# Protein changes in Chlamydomonas reinhardtii after 24 h of high light compared with normal light (rows 1–164 of 656)

Photoautotrophic Chlamydomonas reinhardtii cultures were first sampled under normal light (60 µmol photons m-2 s-1, 16 h light/8 h dark). They were then diluted and moved to continuous high light (500 µmol photons m-2 s-1) and sampled again 24 h later. Three strains were treated as replicates of one response: CC-124, CC-125 and CC-4375 IFT46::YFP. High light forces algae to dissipate excess absorbed energy and to retune their light-harvesting antenna.

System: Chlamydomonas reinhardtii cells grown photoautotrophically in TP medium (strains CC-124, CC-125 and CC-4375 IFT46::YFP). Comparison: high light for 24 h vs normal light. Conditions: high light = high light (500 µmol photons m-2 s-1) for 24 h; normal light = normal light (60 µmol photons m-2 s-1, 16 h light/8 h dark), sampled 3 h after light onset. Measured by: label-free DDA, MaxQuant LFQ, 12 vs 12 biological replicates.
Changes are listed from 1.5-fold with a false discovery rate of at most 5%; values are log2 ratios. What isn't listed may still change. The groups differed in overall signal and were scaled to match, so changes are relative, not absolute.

Of 2967 proteins compared, 368 were higher and 288 lower in “high light” than in “normal light”.

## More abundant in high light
- DIC3 – Flagellar Inner Arm Dynein I1/f Intermediate Chain___(1 of 1) PTHR12442:SF5 - WD REPEAT-CONTAINING PROTEIN 63; +7.7, q=3e-13
- CHLRE_10g422150v5 – (1 of 1) 3.4.16.2 - Lysosomal Pro-Xaa carboxypeptidase / Prolyl carboxypeptidase; +4.8, q=4e-13
- FMG1 – Flagella Membrane Glycoprotein 1A; +3.9, q=0.02
- CHLRE_07g321800v5 – //unknown protein//; +3.9, q=6e-09
- FAP57 – Uncharacterized protein; +3.9, q=3e-17
- CTL3 – Pherophorin with C-type lectin___(1 of 2) PF00059//PF12499 - Lectin C-type domain (Lectin_C) // Pherophorin (DUF3707); +3.2, q=1e-07
- CHLRE_15g635950v5 – //unknown protein//; +3.2, q=4e-09
- CHLRE_03g144707v5 – phosphoglucomutase (alpha-D-glucose-1,6-bisphosphate-dependent); +3.0, q=3e-15
- FAP186 – Flagellar Associated Protein 186___(1 of 3) PTHR15629 - SH3YL1 PROTEIN; +2.9, q=2e-23
- CHLRE_12g500400v5 – //unknown protein//; +2.8, q=1e-05
- CHLRE_07g343850v5 – Armadillo repeat-containing protein 6; +2.7, q=9e-10
- CHLRE_01g070567v5 – (1 of 1) KOG4183 - RNA polymerase I 49 kDa subunit; +2.6, q=5e-10
- CBP80 – mRNA cap-binding protein___(1 of 1) K12882 - nuclear cap-binding protein subunit 1 (NCBP1, CBP80); +2.6, q=8e-18
- RAB20 – Small Rab-related GTPase___(1 of 3) K07910 - Ras-related protein Rab-18 (RAB18); +2.6, q=9e-09
- XAB2 – Transcription-coupled DNA repair protein, possible splicing factor___(1 of 1) K12867 - pre-mRNA-splicing factor SYF1 (SYF1, XAB2); +2.5, q=1e-08
- LHCSR1 – Light-harvesting complex stress-related protein 1, chloroplastic; +2.5, q=4e-05
- GOX4 – Glyoxal oxidase 4___(1 of 20) PTHR32208:SF21 - F10A5.18; +2.2, q=1e-07
- LCID – Low-CO2 inducible protein D; +2.1, q=9e-13
- CHLRE_03g146447v5 – (1 of 1) PTHR23244//PTHR23244:SF253 - KELCH REPEAT DOMAIN // SUBFAMILY NOT NAMED; +2.0, q=1e-06
- CHLRE_10g457100v5 – (1 of 1) 1.13.11.79 - 5,6-dimethylbenzimidazole synthase; +2.0, q=0.0001
- GOX17 – Glyoxal oxidase 17___(1 of 6) 1.1.3.9 - Galactose oxidase / Beta-galactose oxidase; +2.0, q=0.0008
- MOL1 – Molybdenum cofactor carrier protein; +1.9, q=1e-09
- CHLRE_01g007950v5 – Cytochrome P450; +1.9, q=0.0003
- PMA2 – P-type ATPase/cation transporter, plasma membrane___(1 of 3) K01535 - H+-transporting ATPase (E3.6.3.6); +1.9, q=4e-18
- VTI1 – Endosomal Qb-SNARE, Vti1-family (Qb.III.b)___(1 of 1) K08493 - vesicle transport through interaction with t-SNAREs 1 (VTI1); +1.9, q=3e-08
- SPP1A – Signal peptide peptidase___(1 of 1) K04773 - protease IV; +1.8, q=4e-09
- CUL1 – Ubiquitin ligase SCF complex subunit Cullin___(1 of 1) K03869 - cullin 3 (CUL3); +1.8, q=3e-05
- PHC38 – Pherophorin-chlamydomonas homolog 38___(1 of 70) PF12499 - Pherophorin (DUF3707); +1.8, q=3e-06
- CHLRE_16g662702v5 – (1 of 2) K14411 - RNA-binding protein Musashi (MSI); +1.8, q=9e-10
- CGL113 – Dienelactone hydrolase family protein___(1 of 2) K01061 - carboxymethylenebutenolidase (E3.1.1.45); +1.7, q=5e-10
- CHLRE_10g439550v5 – (1 of 3) PTHR23354 - NUCLEOLAR PROTEIN 7/ESTROGEN RECEPTOR COACTIVATOR-RELATED; +1.7, q=1e-14
- CHLRE_17g737050v5 – (1 of 1) PTHR22957//PTHR22957:SF287 - TBC1 DOMAIN FAMILY MEMBER GTPASE-ACTIVATING PROTEIN // SUBFAMILY NOT NAMED; +1.7, q=2e-11
- DHC15 – Flagellar outer arm dynein heavy chain gamma___(1 of 1) PTHR10676//PTHR10676:SF35 - DYNEIN HEAVY CHAIN FAMILY PROTEIN // SUBFAMILY NOT NAMED; +1.7, q=2e-10
- CHLRE_01g023300v5 – (1 of 1) 1.1.1.370 - Scyllo-inositol 2-dehydrogenase (NAD(+)); +1.7, q=0.01
- CHLRE_11g467590v5 – //unknown protein//; +1.7, q=1e-05
- CHLRE_06g291850v5 – (1 of 2) PF13516 - Leucine Rich repeat (LRR_6); +1.7, q=6e-10
- CHLRE_14g626750v5 – (1 of 6) PTHR14154//PTHR14154:SF5 - UPF0041 BRAIN PROTEIN 44-RELATED // EARLY LIGHT-INDUCED PROTEIN 1, CHLOROPLASTIC-RELATED; +1.6, q=0.0008
- FBP1 – Fructose-1,6-bisphosphatase___(1 of 1) PTHR30447//PTHR30447:SF0 - FRUCTOSE-1,6-BISPHOSPHATASE CLASS 2 // FRUCTOSE-1,6-BISPHOSPHATASE 1 CLASS 2-RELATED; +1.6, q=0.007
- CHLRE_03g197650v5 – (1 of 16) PF04755 - PAP_fibrillin (PAP_fibrillin); +1.6, q=3e-08
- ARS5 – Arylsulfatase___(1 of 19) 3.1.6.1 - Arylsulfatase / Sulfatase; +1.6, q=1e-11
- MDAR1 – monodehydroascorbate reductase___(1 of 1) K08232 - monodehydroascorbate reductase (NADH) (E1.6.5.4); +1.6, q=0.002
- CHLRE_09g402450v5 – (1 of 1) 3.6.4.8 - Proteasome ATPase / RP triple-A protein; +1.5, q=4e-15
- CHLRE_03g210513v5 – (1 of 2) K05894 - 12-oxophytodienoic acid reductase (OPR); +1.5, q=0.0009
- CHLRE_02g141500v5 – //unknown protein//; +1.5, q=0.008
- CHLRE_11g467610v5 – (1 of 3) PTHR10751//PTHR10751:SF2 - GUANYLATE BINDING PROTEIN // GUANYLATE-BINDING PROTEIN; +1.5, q=0.004
- SQE1 – Squalene epoxidase___(1 of 1) 1.14.13.132 - Squalene monooxygenase / Squalene epoxidase; +1.5, q=4e-07
- AGT2 – Alanine-glyoxylate transaminase___(1 of 1) K00827 - alanine-glyoxylate transaminase / (R)-3-amino-2-methylpropionate-pyruvate transaminase (AGXT2); +1.4, q=1e-11
- CHLRE_03g145647v5 – //unknown protein//; +1.4, q=2e-05
- LHCSR3.2 – Stress-related chlorophyll a/b binding protein 3___(1 of 3) K08907 - light-harvesting complex I chlorophyll a/b binding protein 1 (LHCA1); +1.4, q=3e-08
- CHLRE_12g508850v5 – Glutathione S-transferase___(1 of 1) PTHR11260//PTHR11260:SF225 - GLUTATHIONE S-TRANSFERASE, GST, SUPERFAMILY, GST DOMAIN CONTAINING // SUBFAMILY NOT NAMED; +1.4, q=3e-07
- DRP2 – Dynamin-related GTPase, involved in circadian rhythms___(1 of 1) K01528 - dynamin GTPase (DNM); +1.4, q=3e-13
- CHLRE_06g260950v5 – (1 of 1) K12483 - EH domain-containing protein 1 (EHD1); +1.4, q=3e-13
- AP4B4 – Beta4-Adaptin___(1 of 1) KOG1061 - Vesicle coat complex AP-1/AP-2/AP-4, beta subunit; +1.4, q=7e-08
- SSA14 – Kynurenine 3-monooxygenase___(1 of 5) 1.14.13.9 - Kynurenine 3-monooxygenase / Kynurenine 3-hydroxylase; +1.4, q=4e-07
- NSG1 – Nitrogen-starvation/gametogenesis expressed protein; +1.4, q=0.0003

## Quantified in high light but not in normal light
- CHLRE_05g242750v5 – (1 of 5) PTHR10795:SF157 - MEMBRANE-BOUND TRANSCRIPTION FACTOR PEPTIDASE, SITE 1; 12/12 replicates
- CHLRE_12g485200v5 – (1 of 18) PTHR10774 - EXTENDED SYNAPTOTAGMIN-RELATED; 11/12 replicates
- CHLRE_06g296100v5 – (1 of 1) 3.6.1.29 - Bis(5-adenosyl)-triphosphatase / Dinucleosidetriphosphatase; 12/12 replicates
- GOX1 – Glyoxal oxidase 1___(1 of 20) PTHR32208:SF21 - F10A5.18; 12/12 replicates
- CHLRE_10g422350v5 – //unknown protein//; 12/12 replicates
- CHLRE_12g546300v5 – (1 of 1) PTHR16127//PTHR16127:SF13 - TAXILIN // PROTEIN T22C1.6; 10/12 replicates
- CHLRE_07g321750v5 – //unknown protein//; 12/12 replicates
- PHC65 – Pherophorin-chlamydomonas homolog 65___(1 of 2) PF00059//PF12499 - Lectin C-type domain (Lectin_C) // Pherophorin (DUF3707); 12/12 replicates
- MMP29 – Matrix metalloproteinase___(1 of 37) 3.4.24.38 - Gametolysin / Lysin; 11/12 replicates
- ADH5 – Alcohol dehydrogenase___(1 of 2) 1.1.1.195 - Cinnamyl-alcohol dehydrogenase / CAD; 11/12 replicates
- RBO2 – Respiratory burst oxidase___(1 of 2) 1.6.3.1 - NAD(P)H oxidase (H(2)O(2)-forming) / Thyroid oxidase 2; 10/12 replicates
- CHLRE_02g080150v5 – //unknown protein//; 11/12 replicates
- CHLRE_02g079450v5 – //unknown protein//; 12/12 replicates
- COG4 – Component of oligomeric golgi complex___(1 of 1) PTHR24016:SF0 - CONSERVED OLIGOMERIC GOLGI COMPLEX SUBUNIT 4; 11/12 replicates
- CHLRE_14g631550v5 – (1 of 1) PTHR23130//PTHR23130:SF67 - FAMILY NOT NAMED // FERRIC-CHELATE REDUCTASE 1-RELATED; 11/12 replicates
- VPS60 – Subunit of the ESCRT-III complex___(1 of 1) K12198 - charged multivesicular body protein 5 (CHMP5, VPS60); 12/12 replicates
- CHLRE_12g556750v5 – Short-chain dehydrogenase/reductase___(1 of 3) 1.1.1.330 - Very-long-chain 3-oxoacyl-CoA reductase / Very-long-chain beta-ketoacyl-CoA reductase; 10/12 replicates
- PHC62 – Pherophorin-chlamydomonas homolog 62___(1 of 70) PF12499 - Pherophorin (DUF3707); 10/12 replicates
- CHLRE_12g486400v5 – (1 of 1) PTHR22957:SF26 - PROTEIN TBC-3, ISOFORM B; 10/12 replicates
- PHC68 – Pherophorin-chlamydomonas homolog 68___(1 of 4) 3.2.1.4 - Cellulase / Endoglucanase; 11/12 replicates
- GOX16 – Glyoxal oxidase 16___(1 of 20) PTHR32208:SF21 - F10A5.18; 11/12 replicates
- VSP6 – Hydroxyproline-rich cell wall glycoprotein___(1 of 7) PTHR11339//PTHR11339:SF290 - EXTRACELLULAR MATRIX GLYCOPROTEIN RELATED // PROTEIN T26A8.1; 11/12 replicates
- CHLRE_09g396772v5 – Similar to Gametolysin and Autolysin___(1 of 37) 3.4.24.38 - Gametolysin / Lysin; 11/12 replicates
- GOX3 – Glyoxal oxidase 3___(1 of 20) PTHR32208:SF21 - F10A5.18; 11/12 replicates
- UBC12 – E2 Ubiquitin conjugating enzyme___(1 of 1) K10576 - ubiquitin-conjugating enzyme E2 H (UBE2H, UBC8); 11/12 replicates
- SEC20 – Qb-SNARE protein, Sec20-family___(1 of 1) K08497 - protein transport protein SEC20 (SEC20); 10/12 replicates
- ERM1 – ERD4-related membrane protein___(1 of 12) PTHR13018//PTHR13018:SF5 - PROBABLE MEMBRANE PROTEIN DUF221-RELATED // PHOSPHATE METABOLISM PROTEIN 7; 11/12 replicates
- TPR4 – Tetratricopeptide-repeat protein protein___(1 of 1) PTHR23083//PTHR23083:SF443 - TETRATRICOPEPTIDE REPEAT PROTEIN, TPR // SUBFAMILY NOT NAMED; 11/12 replicates
- CHLRE_12g511100v5 – //unknown protein//; 10/12 replicates

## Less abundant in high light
- PRP8 – Splicing factor, component of the U5 snRNP and of the spliceosome___(1 of 1) K12856 - pre-mRNA-processing factor 8 (PRPF8, PRP8); -3.2, q=6e-27
- RPN1 – 26S proteasome regulatory subunit___(1 of 1) K03028 - 26S proteasome regulatory subunit N1 (PSMD2, RPN1); -3.1, q=1e-24
- MMP3 – Matrix metalloproteinase___(1 of 37) 3.4.24.38 - Gametolysin / Lysin; -2.5, q=5e-11
- CHLRE_12g503500v5 – Similar to Golgi apparatus protein 1___(1 of 4) K06816 - golgi apparatus protein 1 (GLG1, ESL1); -2.4, q=3e-08
- CPLD47 – conserved expressed membrane protein___(1 of 1) PF11947 - Protein of unknown function (DUF3464) (DUF3464); -2.2, q=2e-05
- CHLRE_09g398808v5 – (1 of 2) PF01465 - GRIP domain (GRIP); -2.2, q=1e-05
- COA1 – Pantothenate kinase___(1 of 1) 2.7.1.33 - Pantothenate kinase / Pantothenic acid kinase; -2.2, q=4e-07
- CHLRE_01g055408v5 – (1 of 3) K01895 - acetyl-CoA synthetase (ACSS, acs); -2.0, q=3e-05
- ERM3 – ERD4-related membrane protein___(1 of 1) 1.7.2.1; -2.0, q=7e-08
- SSA16 – cilia-sensing, structure and/or assembly___(1 of 1) K08292 - elongation factor 2 kinase (EEF2K); -1.9, q=2e-06
- CHLRE_09g400627v5 – //unknown protein//; -1.9, q=2e-12
- CAH1 – Carbonic anhydrase 1; -1.9, q=2e-08
- COPA1 – Alpha subunit of COP-I complex___(1 of 1) K05236 - coatomer protein complex, subunit alpha (xenin) (COPA); -1.9, q=2e-22
- TSA2 – Alanyl-tRNA-synthetase___(1 of 1) PTHR11777:SF14 - ALANINE--TRNA LIGASE, CHLOROPLASTIC-RELATED; -1.9, q=3e-10
- PORA – Protochlorophyllide reductase, chloroplastic; -1.8, q=5e-09
- CHLRE_17g702900v5 – GPR1/FUN34/YaaH family membrane protein___(1 of 5) PTHR30178 - INNER MEMBRANE PROTEIN YAAH; -1.8, q=0.001
- FAP346 – FAS Domain Flagellar Associated Protein 346___(1 of 10) PTHR10900 - PERIOSTIN-RELATED; -1.7, q=2e-06
- FAP – Fatty acid photodecarboxylase, chloroplastic; -1.7, q=2e-12
- PDX1 – Pyridoxin biosynthesis protein___(1 of 1) K06215 - pyridoxal 5-phosphate synthase pdxS subunit (pdxS, pdx1); -1.7, q=2e-14
- CHLRE_03g174750v5 – Uncharacterized protein; -1.6, q=7e-05
- DHC1B – Cytoplasmic Dynein 1b Heavy Chain___(1 of 1) K10414 - dynein heavy chain 2, cytosolic (DYNC2H, DNCH2); -1.6, q=3e-12
- CHLRE_03g157751v5 – (1 of 11) PF13360 - PQQ-like domain (PQQ_2); -1.6, q=2e-05
- FAP25 – Flagellar Associated Protein 25___(1 of 1) PF11539 - Protein of unknown function (DUF3228) (DUF3228); -1.5, q=8e-15
- CHLRE_01g056331v5 – (1 of 1) K03152 - 4-methyl-5(b-hydroxyethyl)-thiazole monophosphate biosynthesis (thiJ); -1.5, q=2e-05
- LHCBM9 – Light-harvesting Chlorophyll a/b binding protein of LHCII___(1 of 6) K08912 - light-harvesting complex II chlorophyll a/b binding protein 1 (LHCB1); -1.5, q=0.01
- MMP1 – Matrix metalloproteinase, gamete lytic enzyme (G-lysin)___(1 of 37) 3.4.24.38 - Gametolysin / Lysin; -1.5, q=1e-09
- ACS1 – Acetyl-CoA synthetase/ligase___(1 of 3) K01895 - acetyl-CoA synthetase (ACSS, acs); -1.5, q=0.002
- CYP97C3 – Cytochrome P450, CYP97 superfamily___(1 of 1) 1.14.99.45 - Carotene epsilon-monooxygenase / LUT1; -1.5, q=1e-09
- CHLRE_10g461000v5 – (1 of 1) K14772 - U3 small nucleolar RNA-associated protein 20 (UTP20); -1.4, q=0.05
- MMP13 – Matrix metalloproteinase___(1 of 37) 3.4.24.38 - Gametolysin / Lysin; -1.4, q=1e-05
- CHLRE_13g578501v5 – (1 of 5) PTHR12706:SF13 - RING/FYVE/PHD ZINC FINGER DOMAIN-CONTAINING PROTEIN; -1.4, q=0.008
- GLD2 – Glucose-6-phosphate dehydrogenase___(1 of 1) PTHR23429:SF3 - GLUCOSE-6-PHOSPHATE 1-DEHYDROGENASE 2, CHLOROPLASTIC-RELATED; -1.4, q=3e-14
- PUS21 – TruB family RNA pseudouridine synthase___(1 of 1) K11131 - H/ACA ribonucleoprotein complex subunit 4 (DKC1, NOLA4, CBF5); -1.4, q=7e-08
- CHLRE_09g394917v5 – (1 of 4) PTHR16255:SF4 - SPORULATION PROTEIN RMD8; -1.4, q=3e-06
- PSAL – Photosystem I reaction center subunit L___(1 of 1) K02699 - photosystem I subunit XI (psaL); -1.4, q=1e-05
- psaC – Photosystem I iron-sulfur center; -1.4, q=3e-08
- DLA4 – Dihydrolipoamide acetyltransferase___(1 of 1) 2.3.1.168 - Dihydrolipoyllysine-residue (2-methylpropanoyl)transferase / Dihydrolipoyl transacylase; -1.3, q=5e-08
- ULP1 – //unknown protein//; -1.3, q=3e-06
- FOX1 – Multicopper ferroxidase___(1 of 2) K14735 - hephaestin (HEPH); -1.3, q=5e-06
- psaB – Photosystem I P700 chlorophyll a apoprotein A2; -1.3, q=3e-11
- CHLRE_06g283800v5 – //unknown protein//; -1.3, q=0.001
- psaD – Photosystem I reaction center subunit II, chloroplastic; -1.3, q=5e-11
- LHCA6 – Light-harvesting protein of photosystem I___(1 of 2) K08910 - light-harvesting complex I chlorophyll a/b binding protein 4 (LHCA4); -1.3, q=2e-11
- CHLRE_02g113250v5 – (1 of 1) KOG2444 - WD40 repeat protein; -1.2, q=0.0004
- CHLRE_06g264050v5 – Ysc84 actin-binding domain-containing protein; -1.2, q=7e-07
- CHLRE_15g635067v5 – (1 of 3) PTHR30570:SF0 - PHOSPHATE-BINDING PROTEIN PSTS; -1.2, q=1e-05
- CHLRE_13g573400v5 – //unknown protein//; -1.2, q=1e-07
- psbE – Cytochrome b559 subunit alpha; -1.2, q=9e-09
- CHLRE_11g467531v5 – //unknown protein//; -1.2, q=1e-08
- PF20 – WD-repeat protein of flagellum central pair___(1 of 1) PTHR14604:SF3 - SPERM-ASSOCIATED ANTIGEN 16 PROTEIN; -1.2, q=3e-10
- PSBR – Photosystem II protein PSBR, chloroplastic; -1.2, q=9e-09
- CHLRE_12g533050v5 – (1 of 1) K14538 - nuclear GTP-binding protein (NUG1, GNL3); -1.2, q=3e-07
- CHLRE_11g467550v5 – Dihydroorotase/amidohydrolase___(1 of 1) 3.5.2.3 - Dihydroorotase / DHOase; -1.2, q=3e-10
- CHLRE_02g144005v5 – (1 of 5) 2.3.1.43 - Phosphatidylcholine--sterol O-acyltransferase / Phospholipid--cholesterol acyltransferase; -1.2, q=8e-05

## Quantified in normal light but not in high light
- CAH2 – Carbonic anhydrase 2; 11/12 replicates
- LDH1 – D-lactate dehydrogenase___(1 of 1) 1.1.1.28 - D-lactate dehydrogenase / D-lactic dehydrogenase; 12/12 replicates
- PMA3 – P-type ATPase/cation transporter, plasma membrane___(1 of 3) K01535 - H+-transporting ATPase (E3.6.3.6); 12/12 replicates
- HLA3 – Bicarbonate ABC transporter___(1 of 13) 3.6.3.44 - Xenobiotic-transporting ATPase / Steroid-transporting ATPase; 11/12 replicates
- CPL3 – protein ser/thr phosphatase___(1 of 3) PTHR11668//PTHR11668:SF267 - SERINE/THREONINE PROTEIN PHOSPHATASE // SUBFAMILY NOT NAMED; 12/12 replicates
- CHLRE_06g307750v5 – //unknown protein//; 12/12 replicates
- CHLRE_17g708100v5 – Similar to Hypoxanthine-Guanine___(1 of 3) 2.4.2.8 - Hypoxanthine phosphoribosyltransferase / Transphosphoribosidase; 10/12 replicates
- LCYE1 – lycopene epsilon cyclase, putative chloroplast precursor___(1 of 1) 5.5.1.18 - Lycopene epsilon-cyclase; 11/12 replicates
- CHLRE_06g283300v5 – (1 of 34) PTHR24198 - ANKYRIN REPEAT AND PROTEIN KINASE DOMAIN-CONTAINING PROTEIN; 11/12 replicates
- HEL12 – DEAD box ATP-dependent RNA helicase___(1 of 1) PTHR24031:SF330 - DEAD-BOX ATP-DEPENDENT RNA HELICASE 7; 10/12 replicates
- CPK4 – putative carbohydrate kinase___(1 of 1) K00852 - ribokinase (rbsK, RBKS); 11/12 replicates
- CHLRE_02g145100v5 – Calcium-transporting ATPase; 11/12 replicates
- UBC13 – E2 Ubiquitin conjugating enzyme___(1 of 1) K04649 - ubiquitin-conjugating enzyme (huntingtin interacting protein 2) (HIP2, UBC1); 11/12 replicates
- CHLRE_08g360950v5 – //unknown protein//; 11/12 replicates
- CHLRE_09g403145v5 – //unknown protein//; 11/12 replicates
- FKB42 – Peptidyl-prolyl cis-trans isomerase, FKBP-type___(1 of 2) KOG0543 - FKBP-type peptidyl-prolyl cis-trans isomerase; 11/12 replicates
- CHLRE_03g162750v5 – (1 of 2) K13207 - CUG-BP- and ETR3-like factor (CUGBP, BRUNOL, CELF); 11/12 replicates
- CHLRE_12g514450v5 – Pre-mRNA splicing factor___(1 of 1) K12829 - splicing factor 3B subunit 2 (SF3B2, SAP145, CUS1); 12/12 replicates
- MSD3 – Mn superoxide dismutase___(1 of 1) PTHR11404:SF22 - 37S RIBOSOMAL PROTEIN S26, MITOCHONDRIAL; 10/12 replicates
- PLAP8 – Plastid lipid associated protein___(1 of 1) PF01476//PF04755 - LysM domain (LysM) // PAP_fibrillin (PAP_fibrillin); 12/12 replicates
- NTR2 – NADPH dependent thioredoxin reductase___(1 of 2) PTHR22912//PTHR22912:SF183 - DISULFIDE OXIDOREDUCTASE // SUBFAMILY NOT NAMED; 10/12 replicates
- HYDA2 – Iron hydrogenase___(1 of 2) 1.12.7.2 - Ferredoxin hydrogenase / Uptake hydrogenase; 12/12 replicates
- CHLRE_13g581900v5 – //unknown protein//; 12/12 replicates
- CHLRE_12g495500v5 – //unknown protein//; 11/12 replicates
- CHLRE_16g685200v5 – (1 of 1) K14787 - multiple RNA-binding domain-containing protein 1 (MRD1, RBM19); 10/12 replicates
- CHLRE_05g244350v5 – //unknown protein//; 10/12 replicates

LHCSR1 rises, as expected: it is a stress-related antenna protein that drives photoprotective energy quenching. Several chlorophyll-associated proteins fall, including LHCBM9, CP29 and the light-dependent protochlorophyllide reductase PORA. The carbonic anhydrases CAH1 and CAH2 and the bicarbonate transporter HLA3 are lower or not detected under high light. Because high-light cultures were in continuous light rather than a day/night cycle, some changes, such as those in flagellar, cell-wall pherophorin and matrix metalloproteinase proteins, may reflect altered cell-cycle timing rather than light intensity alone.